== Slc22a7 (Solute carrier family 22 member 7), Mus musculus ==

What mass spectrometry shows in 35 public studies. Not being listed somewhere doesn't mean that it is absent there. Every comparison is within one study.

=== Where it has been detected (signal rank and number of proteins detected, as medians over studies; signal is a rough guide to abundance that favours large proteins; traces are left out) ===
  urine [#740 of 1300 (2 studies, 300 to 1200)]
  hepatocytes [#2500 of 5300 (2 studies, 1300 to 3700)]
  kidney [#2700 of 5900 (13 studies, middle half 2300 to 3200)]
  liver [#3500 of 6000 (16 studies, middle half 2800 to 3900)]

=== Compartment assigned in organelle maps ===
  plasma membrane [liver]

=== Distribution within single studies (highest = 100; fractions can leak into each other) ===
  kidney 100
  kidney 100, liver 34, brain 10

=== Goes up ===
  cold (5 °C) vs thermoneutral (30 °C), 3 weeks [liver of male C57BL/6J mice]: 4.2x (n=8)
  24 h 2D culture of primary hepatocytes vs whole liver [primary hepatocytes isolated from liver of adult male C57BL/6NTac mice and 2D-cultured vs liver of adult male C57BL/6NTac mice]: 5.5x (n=8)

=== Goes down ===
  30% caloric restriction vs ad libitum feeding, both with vehicle [kidney of adult male C57Bl6 mice]: quantified only in ad libitum (n=5)
  ischemia-reperfusion injury vs sham, both on control diet [kidney of male mice]: 1.8x (n=3)
  ischemia-reperfusion injury vs sham, both on methionine-deprived diet [kidney of male mice]: 2x (n=3)
  methionine-deprived diet vs control diet, both after ischemia-reperfusion injury [kidney of male mice]: 1.9x (n=3)
  DEN-induced tumor vs saline-treated liver [mitochondria isolated from liver of adult C3H/HeJ mice]: 13x (n=8)
  DEN-induced tumor vs nontumor tissue of DEN-treated mice [mitochondria isolated from liver of adult C3H/HeJ mice]: 6.4x (n=9)
  CCl4 vs olive oil control [liver of male C57BL/6 mice]: 2x (n=3)
  hepatocyte-specific Atg7 knockout vs control [cytoplasmic fraction of livers from 3-month-old C57BL/6 mice]: 3.2x
  high-fat diet vs normal chow diet [liver of mice]: 2.4x (n=8)

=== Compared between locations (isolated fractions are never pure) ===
  kidney vs brain [Mus musculus]: 9.6x higher (n=2)
  liver vs brain [Mus musculus]: 3.3x higher (n=2)
  lung vs kidney [Mus musculus]: quantified only in kidney (n=3)